# Homo sapiens KANK3 (KN motif and ankyrin repeat domain-containing protein 3) [Q6NY19]

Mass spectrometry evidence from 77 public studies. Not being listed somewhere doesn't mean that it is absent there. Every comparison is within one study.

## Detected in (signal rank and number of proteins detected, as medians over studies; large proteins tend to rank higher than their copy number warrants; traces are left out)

• glomeruli	no. 530 of 1600 (3 studies, 530 to 920)
• MAST109 cells	no. 1300 of 8700 (1 study)
• glomerulus	no. 620 of 1800 (4 studies, 420 to 1200)
• placental villi	no. 1000 of 3200 (1 study)
• placental villi (Homo sapiens with Zika virus)	no. 1100 of 3200 (1 study)
• liver endothelial cells	no. 1700 of 8400 (1 study)
• dermal microvascular endothelial cells	no. 1600 of 6500 (1 study)
• lung endothelial cells	no. 2000 of 8500 (1 study)
• liver sinusoidal endothelial cells	no. 1800 of 6800 (1 study)
• spleen	no. 1300 of 3200 (1 study)
• left ventricle myocardium	no. 1200 of 2800 (1 study)
• cardiac endothelial cells	no. 2200 of 8400 (1 study)
• blood outgrowth endothelial cells	no. 2200 of 8300 (1 study)
• kidney endothelial cells	no. 2400 of 8500 (1 study)
• lung	no. 1500 of 3400 (7 studies, 1000 to 3200)
• HPB-ALL cells	no. 1500 of 3200 (1 study)
• Mast97 cells	no. 2500 of 8700 (1 study)
• endothelial colony forming cells	no. 2500 of 8300 (1 study)
• heart left ventricle	no. 2300 of 6800 (2 studies, 1600 to 3000)
• thoracic aorta	no. 2400 of 6800 (1 study)
• interventricular septum	no. 2200 of 5400 (1 study)
• right atrium	no. 2200 of 5200 (2 studies, 1500 to 2800)
• KCNR cells	no. 2900 of 8700 (1 study)
• subcutaneous adipose tissue	no. 2200 of 4800 (2 studies, 2000 to 2400)
• kidney tubulointerstitium	no. 2700 of 6800 (1 study)
• kidney	no. 2200 of 4700 (2 studies, 1400 to 3000)
• placenta	no. 1700 of 2500 (1 study)
• umbilical vein endothelial cells	no. 2500 of 5600 (2 studies, 1400 to 3600)
• iPSC-derived retinal pigment epithelium	no. 2900 of 7600 (1 study)
• kidney tubules	no. 2400 of 5000 (1 study)
• kidney cortex	no. 2700 of 6200 (1 study)
• brain endothelial cells	no. 3100 of 8500 (1 study)
• dermal lymphatic endothelial cells	no. 2300 of 4600 (1 study)
• left ventricle	no. 2600 of 5600 (4 studies, 1600 to 3000)
• aortic endothelial cells	no. 2800 of 6100 (2 studies, 2200 to 3400)
• tumor	no. 3000 of 6200 (1 study)
• pancreatic neuroendocrine neoplasm	no. 3300 of 7000 (1 study)
• left atrium	no. 2900 of 5300 (1 study)
• HUVEC	no. 3800 of 8900 (2 studies, 2600 to 5000)
• pheochromocytoma cells	no. 2500 of 3600 (1 study)
• prefrontal cortex	no. 3800 of 8500 (1 study)
• adrenal gland	no. 3700 of 6900 (2 studies, 3300 to 4200)
• brain microvascular endothelial cells	no. 3600 of 6500 (2 studies, 3300 to 4000)
• skin	no. 3400 of 5200 (1 study)
• pancreatic islets	no. 4300 of 6900 (1 study)
• myocardium	no. 4100 of 6000 (1 study)
• metastatic pancreatic ductal adenocarcinoma tumor	no. 4600 of 7000 (1 study)
• breast	no. 4800 of 7300 (1 study)
• liver	no. 4600 of 6600 (2 studies, 3700 to 5500)
• head and neck squamous cell carcinoma tumor	no. 5700 of 9200 (1 study)

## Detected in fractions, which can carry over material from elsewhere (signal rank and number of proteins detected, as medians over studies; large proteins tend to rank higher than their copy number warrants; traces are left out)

• cerebral cortex, microvessels	no. 200 of 6100 (1 study)
• angular gyrus, sarkosyl-insoluble fraction	no. 630 of 4000 (1 study)

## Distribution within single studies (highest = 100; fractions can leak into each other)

• liver sinusoidal endothelial cells 100, Kupffer cells 46
• MHH-CALL-2 cells 100, MHH-CALL-4 cells 73, P30-OHKUBO cells 63, NALM-16 cells 57, down to RPMI-8402 cells 7
• stromal vascular fraction 100, white adipose tissue 73, adipocytes 19

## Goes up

• Torin plus CK2 inhibitor vs Torin alone [cultured human cells (FamC set)]: 1.4-fold (n=4)
• invasive carcinoma vs FOXJ1-negative epithelium [laser-microdissected epithelial cells from human fallopian tube lesions and high-grade serous carcinoma]: 2.8-fold (n=6)
• miR-143 mimic vs scrambled control miRNA [primary human retinal endothelial cells]: 2-fold (n=4)
• CTCF degradation by IAA (48 h) vs untreated [human SEM B-cell acute lymphoblastic leukemia cells carrying an auxin-inducible degron on CTCF]: 1.4-fold (n=3)
• early-onset Alzheimer's disease vs age-matched cognitively unimpaired younger controls [post-mortem middle temporal lobe grey matter from human donors]: 1.6-fold (n=11)
• laminar vs oscillatory shear stress [human umbilical vein endothelial cells (HUVEC) cultured under flow or static conditions]: 1.8-fold (n=4)

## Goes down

• triple-negative breast tumor vs matched adjacent non-tumor tissue [surgically resected breast tissue from patients with triple-negative breast cancer]: 3.8-fold (n=9)
• idiopathic pulmonary fibrosis vs control [lung tissue biopsies from adult patients]: 2-fold (n=11)
• lung tumor vs normal tumor-adjacent tissue [lung tissue of non-small cell lung cancer patients]: 6.9-fold (n=25)
• large cell carcinoma vs adenocarcinoma [early-stage non-small cell lung cancer tumours]: 1.4-fold (n=22)
• 12 h after enzymatic dissociation vs undissociated monolayer [human induced pluripotent stem cell-derived retinal pigment epithelium monolayers]: 1.3-fold (n=3)
• 48 h after enzymatic dissociation vs undissociated monolayer [human induced pluripotent stem cell-derived retinal pigment epithelium monolayers]: 2-fold (n=3)
• 7 days after wounding vs 1 day after wounding [full-thickness skin biopsies from leg wounds of healthy older adults]: 1.5-fold (n=14)

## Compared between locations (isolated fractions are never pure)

• primary adipocytes vs stromal vascular fraction [Homo sapiens]: 5.4-fold lower (n=7)
• isolated cerebral vessels vs bulk cortical tissue [cortical brain tissue of healthy adult humans]: 25-fold higher (n=4)
• FOXJ1-positive vs FOXJ1-negative epithelium [laser-microdissected epithelial cells from human fallopian tube lesions and high-grade serous carcinoma]: 2.4-fold higher (n=25)
• fibroblastic foci vs IPF alveoli [laser-capture microdissected formalin-fixed lung tissue from humans]: quantified only in IPF alveoli (n=12)
• immortalized HCMEC/D3 cells vs primary HBMVEC [Homo sapiens]: 8.8-fold lower (n=3)
• visceral vs subcutaneous adipose tissue [Homo sapiens]: 1.7-fold lower (n=32)

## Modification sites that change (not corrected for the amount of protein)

• S177 phosphorylation (Q6NY19): advanced heart failure vs non-failing control [left ventricle myocardium of adult humans]: 2.2-fold lower (n=8)